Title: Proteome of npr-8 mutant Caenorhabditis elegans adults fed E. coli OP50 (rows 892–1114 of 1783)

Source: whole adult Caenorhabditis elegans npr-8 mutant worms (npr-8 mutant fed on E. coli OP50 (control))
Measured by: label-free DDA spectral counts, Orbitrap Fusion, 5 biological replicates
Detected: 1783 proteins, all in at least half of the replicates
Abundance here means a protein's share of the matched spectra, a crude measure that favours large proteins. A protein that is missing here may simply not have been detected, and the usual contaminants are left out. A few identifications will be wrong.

892. Galectin (lec-6) [Q9N384] — 0.019%
893. Pyridoxal phosphate homeostasis protein (F09E5.8) [P52057] — 0.019%
894. K03E5.2, isoform a (CELE_K03E5.2) [O61848] — 0.019%
895. CCR4-NOT transcription complex subunit let-711 (let-711) [Q20937] — 0.019%
896. Myosin-1 (myo-1) [P02567] — 0.019%, found in 4 of 5
897. Dynamin-1-like protein drp-1 (drp-1) [Q8WQC9] — 0.019%
898. BAG family molecular chaperone regulator 1 (bag-1) [O44739] — 0.019%
899. Y38F2AR.12, isoform a (CELE_Y38F2AR.12) [A0A9S2] — 0.019%
900. Homogentisate 1,2-dioxygenase (hgo-1) [Q9Y041] — 0.019%
901. 26S proteasome non-ATPase regulatory subunit 5 (CELE_F35G12.12) [Q20058] — 0.018%
902. DNaJ domain (Prokaryotic heat shock protein) (dnj-12) [O45502] — 0.018%
903. Beta-hexosaminidase A (hex-1) [Q22492] — 0.018%
904. Tubulin beta-1 chain (mec-7) [P12456] — 0.018%
905. ATPase inhibitor mai-2, mitochondrial (mai-2) [O44441] — 0.018%
906. DNA-directed RNA polymerase II subunit RPB2 (rpb-2) [Q10578] — 0.018%
907. Protein let-418 (let-418) [G5EBZ4] — 0.018%, found in 4 of 5
908. Putative NipSnap protein K02D10.1 (K02D10.1) [P34492] — 0.018%
909. Zyxin (zyx-1) [Q9U3F4] — 0.018%
910. TAG-273, isoform e (tag-273) [A0A061AD47] — 0.018%
911. Glycine cleavage system H protein (gcsh-1) [O62122] — 0.018%
912. MD-2-related lipid-recognition domain-containing protein (C17F4.7) [Q9BKP8] — 0.018%
913. Myosin-2 (myo-2) [P12845] — 0.018%, found in 4 of 5
914. Small ubiquitin-related modifier (smo-1) [P55853] — 0.017%
915. MYG1 protein C27H6.8 (C27H6.8) [O17606] — 0.017%
916. Succinate dehydrogenase [ubiquinone] flavoprotein subunit, mitochondrial (sdha-1) [Q09508] — 0.017%
917. F-actin-capping protein subunit beta (cap-2) [P34686] — 0.017%
918. Neuropeptide-Like Protein (spig-20) [Q95YC6] — 0.017%
919. P-type domain-containing protein (aagr-2) [Q21750] — 0.017%, found in 4 of 5
920. Ig-like domain-containing protein (oig-2) [Q9XWM1] — 0.017%
921. Cystatin cpi-2 (cpi-2) [G5ECM9] — 0.017%
922. BolA family protein (CELE_T12D8.10) [Q69ZI6] — 0.017%
923. ALY-3, isoform a (aly-3) [Q21559] — 0.017%
924. Microsomal triglyceride transfer protein homolog (dsc-4) [G5ECG7] — 0.017%
925. Nuclear protein localization protein 4 homolog 2 (npl-4.2) [Q95QZ9] — 0.017%
926. DeHydrogenases, Short chain (CELE_Y47G6A.21) [Q9BL81] — 0.017%
927. Y116A8C.27, isoform a (CELE_Y116A8C.27) [Q9U2U3] — 0.017%
928. Endophilin-A homolog (unc-57) [B1V8A0] — 0.017%
929. Phosphatidylethanolamine-binding protein (CELE_Y69E1A.5) [Q9XW37] — 0.017%
930. Serine/threonine-protein kinase plk-1 (plk-1) [P34331] — 0.017%
931. Leucine carboxyl methyltransferase 1 (lcmt-1) [P46554] — 0.017%
932. Ubiquitin carboxyl-terminal hydrolase (CELE_T05H10.1) [Q22240] — 0.017%
933. Serine--pyruvate aminotransferase (CELE_T14D7.1) [Q94055] — 0.017%
934. Histidine triad nucleotide-binding protein 1 (hint-1) [P53795] — 0.017%
935. UBC core domain-containing protein (ubc-20) [Q9TZ69] — 0.017%
936. H06H21.8, isoform b (CELE_H06H21.8) [Q7YXH1] — 0.017%
937. T07D3.9, isoform a (CELE_T07D3.9) [O16725] — 0.017%
938. Small COPII coat GTPase SAR1 (sar-1) [Q23445] — 0.017%
939. Methionine aminopeptidase 1 (map-1) [Q965Y1] — 0.017%
940. Peptidase A1 domain-containing protein (asp-2) [Q86NE0] — 0.017%
941. Yeast SEC homolog (sec-24.2) [Q23368] — 0.017%
942. Regulator of microtubule dynamics protein 1 (CELE_F33H2.6) [O62216] — 0.017%
943. Small ribosomal subunit protein mS39 (let-630) [Q9N584] — 0.017%
944. HSP-25, isoform a (hsp-25) [Q17849] — 0.017%
945. UBX domain-containing protein 2 (ubxn-2) [Q9N2W5] — 0.017%
946. Heat shock factor-binding protein 1 (hsb-1) [Q9U3B7] — 0.017%
947. Protein NATD1 (CELE_ZK1098.11) [G5EE42] — 0.017%
948. ATPase asna-1 (asna-1) [P30632] — 0.017%
949. Actin-related protein 2/3 complex subunit 5 (arx-7) [O61861] — 0.017%
950. Nuclear pore complex protein npp-16 (npp-16) [Q7K6X4] — 0.017%
951. DDX-19, isoform a (ddx-19) [Q22308] — 0.017%
952. RRM domain-containing protein (rbm-3.1) [O45712] — 0.017%
953. Host cell factor homolog hcf-1 (hcf-1) [G5EC23] — 0.017%
954. Domain of unknown function DB domain-containing protein (dao-2) [Q86LS4] — 0.017%
955. Ubiquitin-conjugating enzyme E2 variant 1 (uev-1) [O45495] — 0.017%
956. Uncharacterized protein F07F6.4 (F07F6.4) [Q09531] — 0.017%
957. Methyltransferase domain-containing protein (metl-13) [Q17539] — 0.017%
958. Activator of Hsp90 ATPase AHSA1-like N-terminal domain-containing protein (ahsa-1) [Q93168] — 0.017%
959. Protein SEC13 homolog (npp-20) [Q9N4A7] — 0.017%
960. Probable N-acetylgalactosaminyltransferase 8 (gly-8) [O45293] — 0.017%
961. Lipid droplet localized protein (ldp-1) [Q9GZE9] — 0.017%
962. DeHydrogenases, Short chain (dhs-14) [Q9N5G3] — 0.017%
963. Y71G12B.6, isoform a (CELE_Y71G12B.6) [Q95XM5] — 0.016%
964. Serine/threonine-protein phosphatase 5 (pph-5) [Q9NES8] — 0.016%
965. Myosin regulatory light chain (mlc-4) [Q09510] — 0.016%
966. Hexokinase (hxk-3) [Q9N4A5] — 0.016%
967. U6 snRNA-associated Sm-like protein LSm8 (lsm-8) [Q95XD4] — 0.016%
968. Protein HGH1 homolog (CELE_Y54H5A.2) [Q9BL64] — 0.016%
969. Glycine cleavage system H protein (gcsh-2) [Q20634] — 0.016%
970. COP9 signalosome complex subunit 5 (csn-5) [P91001] — 0.016%
971. COP9 signalosome complex subunit 2 (csn-2) [O01422] — 0.016%
972. mRNA-decapping enzyme 1 (dcap-1) [Q9N363] — 0.016%
973. Embryonic developmental protein tofu-6 (tofu-6) [Q09293] — 0.016%
974. Troponin I 2 (unc-27) [Q9GYF1] — 0.016%
975. Calponin homology domain-containing protein (ebp-2) [Q9XXA2] — 0.016%
976. Secreted protein (nspg-10) [Q19591] — 0.016%
977. DUF148 domain-containing protein (CELE_K02F3.9) [Q21151] — 0.016%
978. C18B2.5, isoform b (C18B2.5) [H2KYV3] — 0.016%
979. Periplasmic protein (CELE_E04F6.9) [Q19064] — 0.016%
980. vesicle-fusing ATPase (vps-4) [Q9BL83] — 0.016%
981. Putative metalloproteinase inhibitor tag-225 (tag-225) [Q21265] — 0.016%
982. T28D6.6, isoform a (CELE_T28D6.6) [G5EGL2] — 0.016%
983. Huntington interacting protein related 1 (hipr-1) [Q02328] — 0.016%
984. Acidic leucine-rich nuclear phosphoprotein 32-related protein 1 (F33H2.3) [O62220] — 0.016%
985. UPF0376 protein F10G2.1 (F10G2.1) [Q22957] — 0.016%
986. VWFA domain-containing protein (kola-4) [Q9XUT9] — 0.016%
987. cysteine desulfurase (nfs-1) [O61741] — 0.016%
988. tRNA (guanine-N(7)-)-methyltransferase (metl-1) [Q23126] — 0.015%
989. T23E7.2, isoform a (CELE_T23E7.2) [H2KZS2] — 0.015%
990. Secreted protein (CELE_F40F8.5) [H2L296] — 0.015%
991. T20D4.11-like domain-containing protein (CELE_D1086.3) [O17725] — 0.015%
992. Cathepsin B-like cysteine proteinase 5 (cpr-5) [P43509] — 0.015%, found in 4 of 5
993. Secreted protein (CELE_F59B1.2) [O61880] — 0.015%
994. Fatty acid-binding protein homolog 7 (lbp-7) [O02323] — 0.015%
995. Acyl carrier protein (spig-15) [O17685] — 0.015%
996. Signal recognition particle 54 kDa protein (CELE_F21D5.7) [G5EE80] — 0.015%
997. Lon protease homolog, mitochondrial (lonp-1) [O44952] — 0.015%
998. L-threonine 3-dehydrogenase, mitochondrial (CELE_F08F3.4) [Q22945] — 0.015%
999. COP9 signalosome complex subunit 3 (csn-3) [Q9N425] — 0.015%
1000. Uncharacterized protein ZK1307.1 (ZK1307.1) [Q09359] — 0.015%
1001. Chondroitin proteoglycan 1 (cpg-1) [Q17802] — 0.015%
1002. Piwi-like protein (ppw-2) [Q9N585] — 0.015%
1003. Ubiquitin fusion degradation protein 1 homolog (ufd-1) [Q19584] — 0.015%
1004. Skp1-related protein (skr-7) [G5EDY3] — 0.015%
1005. Guanyl-specific ribonuclease pgl-3 (pgl-3) [G5EBV6] — 0.015%
1006. Small nuclear ribonucleoprotein Sm D3 (snr-1) [Q17348] — 0.015%
1007. Esterase cest-33 (cest-33) [Q07085] — 0.015%
1008. RRM domain-containing protein (drr-2) [O45781] — 0.015%
1009. Probable rho GDP-dissociation inhibitor (rhi-1) [Q20496] — 0.015%
1010. P-granule-associated protein deps-1 (deps-1) [Q9N303] — 0.015%
1011. Fatty acid-binding protein homolog 5 (lbp-5) [O01814] — 0.015%
1012. 5'-AMP-activated protein kinase catalytic subunit alpha-2 (aak-2) [Q95ZQ4] — 0.015%
1013. WD_REPEATS_REGION domain-containing protein (dyci-1) [O45087] — 0.015%
1014. Nucleolin homolog 1 (nucl-1) [O45181] — 0.015%
1015. Sperm-Specific family, class Q (ssq-1) [Q21294] — 0.014%
1016. Putative H/ACA ribonucleoprotein complex subunit 3 (nola-3) [Q9XVR8] — 0.014%
1017. Small ribosomal subunit protein uS9m (mrps-9) [P34388] — 0.014%
1018. glycogenin glucosyltransferase (gyg-2) [O45819] — 0.014%
1019. Small ribosomal subunit protein uS14 (rps-29) [P90983] — 0.014%
1020. Probable DNA-directed RNA polymerase II subunit RPB11 (rpb-11) [Q9XVH6] — 0.014%
1021. NTF2-related export protein (nxt-1) [Q9U757] — 0.014%
1022. Transthyretin-like family protein (ttr-41) [Q86NH9] — 0.014%
1023. U6 snRNA-associated Sm-like protein LSm7 (lsm-7) [Q23543] — 0.014%
1024. Sorting nexin-3 (snx-3) [Q9XW41] — 0.014%
1025. Ras-like GTP-binding protein rhoA (rho-1) [Q22038] — 0.014%
1026. Signal recognition particle 14 kDa protein (CELE_F25G6.9) [O16928] — 0.014%
1027. Skp1-related protein (skr-3) [G5EE67] — 0.014%
1028. Probable maleylacetoacetate isomerase (gst-42) [Q18938] — 0.014%
1029. UPF0375 protein C08F11.12 (C08F11.12) [Q9U3R0] — 0.014%
1030. Mammalian cell Death Associated Protein related (dap-1) [Q22850] — 0.014%
1031. Eukaryotic translation initiation factor 4E-2 (ife-2) [Q21693] — 0.014%
1032. CELE_F59A2.6 [G5EEK2] — 0.014%
1033. UPF0375 protein Y45F10C.4 (Y45F10C.4) [O45944] — 0.014%
1034. RNA polymerase II transcription factor SIII p18 subunit (elb-1) [G5ECR7] — 0.014%
1035. Ground-like domain-containing protein (grd-3) [Q9TYW7] — 0.014%
1036. Cytidine deaminase (cdd-2) [Q20628] — 0.014%
1037. Triokinase/FMN cyclase (CELE_W02H5.8) [Q9N5C4] — 0.014%
1038. Tubulin-specific chaperone A (tbca-1) [Q95XR1] — 0.014%
1039. Sperm-Specific family, class Q (ssq-4) [Q23062] — 0.014%
1040. Single-stranded DNA-binding protein, mitochondrial (mtss-1) [P34496] — 0.014%
1041. small monomeric GTPase (rab-5) [P91857] — 0.014%
1042. CELE_T12A2.1 [Q22419] — 0.014%
1043. DUF1525 domain-containing protein (d1054.10) [Q18943] — 0.014%
1044. MSP domain-containing protein (msd-2) [G5EEJ7] — 0.014%
1045. Nuclear pore complex protein Nup98-Nup96 (npp-10) [G5EEH9] — 0.014%
1046. T20D4.11-like domain-containing protein (CELE_T28A11.2) [A5HU97] — 0.014%
1047. PQN-22, isoform a (pqn-22) [H2KZA3] — 0.014%
1048. Nucleolar GTP-binding protein 1 (nog-1) [O44411] — 0.014%
1049. FAM161 homolog famh-136 (famh-136) [P30629] — 0.014%
1050. Charged multivesicular body protein 4b (vps-32.1) [Q18886] — 0.014%
1051. Uterine Lumin Expressed/locailized (ule-5) [Q9XWT3] — 0.014%
1052. RNA-binding protein rnp-4 (rnp-4) [Q21832] — 0.014%
1053. NADH dehydrogenase [ubiquinone] flavoprotein 1, mitochondrial (nuo-1) [Q17880] — 0.014%
1054. Probable adenylate kinase isoenzyme ZK673.2 (ZK673.2) [Q09629] — 0.014%
1055. Transthyretin-like family protein (ttr-50) [G5EE48] — 0.014%
1056. Thioredoxin domain-containing protein (erp-44.1) [G5EFF8] — 0.014%
1057. Spectrin alpha chain (spc-1) [G4S034] — 0.014%
1058. Probable protein disulfide-isomerase A4 (C14B9.2) [P34329] — 0.014%
1059. F56F11.4, isoform b (CELE_F56F11.4) [Q8MXF1] — 0.014%
1060. Secreted protein (CELE_ZC373.2) [Q23258] — 0.014%
1061. DUF19 domain-containing protein (C39E9.8) [B3GWC9] — 0.014%
1062. TCER-1, isoform a (tcer-1) [Q95PX7] — 0.014%
1063. RRM domain-containing protein (sup-26) [D5MCQ2] — 0.014%
1064. Glycogen debranching enzyme (agl-1) [O62334] — 0.014%
1065. Dynamin (dyn-1) [P39055] — 0.014%, found in 4 of 5
1066. C01F1.3, isoform a (C01F1.3) [Q17556] — 0.014%, found in 4 of 5
1067. ATP-dependent RNA helicase glh-2 (glh-2) [Q966L9] — 0.014%
1068. Thioredoxin domain-containing protein 17 (txdc-17) [Q9BL27] — 0.014%
1069. Serrate RNA effector molecule homolog (srrt-1) [Q966L5] — 0.014%
1070. DnaJ homolog subfamily B member 13 (dnj-13) [Q20774] — 0.014%
1071. WD_REPEATS_REGION domain-containing protein (sec-31) [G5EFY6] — 0.014%, found in 4 of 5
1072. HoloCentric chromosome binding Protein (hcp-1) [O76447] — 0.014%
1073. CELE_Y50D4B.4 [Q966B1] — 0.014%
1074. Protein farnesyltransferase subunit beta (fntb-1) [Q19752] — 0.013%, found in 4 of 5
1075. Methyltransf_11 domain-containing protein (C51E3.9) [G3MU39] — 0.013%
1076. C-1-tetrahydrofolate synthase, cytoplasmic (dao-3) [Q21285] — 0.013%
1077. Probable actin-related protein 2/3 complex subunit 3 (arx-5) [Q9XWV3] — 0.013%
1078. Mesocentin (dig-1) [Q09165] — 0.013%
1079. Serine/threonine-protein phosphatase 2A regulatory subunit sur-6 (sur-6) [G5EDR3] — 0.013%
1080. NUO-4, isoform a (nuo-4) [Q21233] — 0.013%
1081. Skp1-related protein (skr-2) [G5EDD8] — 0.013%
1082. MATH domain-containing protein (pqn-87) [A5PEX6] — 0.013%
1083. Methylthioribose-1-phosphate isomerase (C01G10.9) [Q93169] — 0.013%
1084. Tubulin alpha chain (tba-6) [P91873] — 0.013%
1085. DUF4440 domain-containing protein (CELE_T02D1.8) [G5ECA7] — 0.013%
1086. glutathione transferase (gst-13) [Q22814] — 0.013%
1087. Sperm-specific class P protein 9/11 (ssp-9) [Q23058] — 0.013%
1088. Uridine and thymidine phosphorylase (upp-1) [Q23588] — 0.013%
1089. NUO-5, isoform a (nuo-5) [Q9N4Y8] — 0.013%
1090. Ig-like domain-containing protein (mrps-27) [G5ECC9] — 0.013%
1091. RutC family protein C23G10.2 (C23G10.2) [Q10121] — 0.013%
1092. GUT-2, isoform a (gut-2) [P92022] — 0.013%
1093. Cleavage and polyadenylation specificity factor subunit 5 (cfim-1) [Q93716] — 0.013%
1094. W05H9.1, isoform a (CELE_W05H9.1) [Q23179] — 0.012%
1095. T24B8.3, isoform a (CELE_T24B8.3) [Q22719] — 0.012%
1096. Ubiquitin-fold modifier 1 (ufm-1) [P34661] — 0.012%
1097. Probable small nuclear ribonucleoprotein E (snr-6) [Q9XTU6] — 0.012%
1098. Globin-like protein (glb-1) [P30627] — 0.012%
1099. Y39G10AR.9, isoform a (CELE_Y39G10AR.9) [G4SF15] — 0.012%
1100. PEST proteolytic signal-containing nuclear protein (CELE_Y69A2AR.28) [Q95XH0] — 0.012%
1101. Cytotoxic granule-associated RNA binding protein tiar-1 (tiar-1) [Q95QV8] — 0.012%
1102. Cyclin-dependent kinase 1 (cdk-1) [P34556] — 0.012%
1103. Uncharacterized protein ZC412.3 (ZC412.3) [Q23307] — 0.012%
1104. Probable prefoldin subunit 4 (pfd-4) [Q17435] — 0.012%
1105. Glutathione peroxidase 2 (gpx-2) [O62327] — 0.012%
1106. DNA-directed RNA polymerase II subunit rpb-9 (rpb-9) [Q965S0] — 0.012%
1107. UMP-CMP kinase 2 (F40F8.1) [Q20230] — 0.012%
1108. Flap endonuclease 1 (crn-1) [Q9N3T2] — 0.012%
1109. DeHydrogenases, Short chain (dhs-13) [O16619] — 0.012%
1110. Sorbitol dehydrogenase (CELE_R04B5.5) [Q21702] — 0.012%
1111. Glutaredoxin-related protein 5, mitochondrial (glrx-5) [Q9XTU9] — 0.012%
1112. AP-2 complex subunit alpha (apa-2) [Q22601] — 0.012%
1113. NCK-1, isoform a (nck-1) [Q95PW9] — 0.012%
1114. Probable phytanoyl-CoA dioxygenase (ZK550.6) [O62515] — 0.012%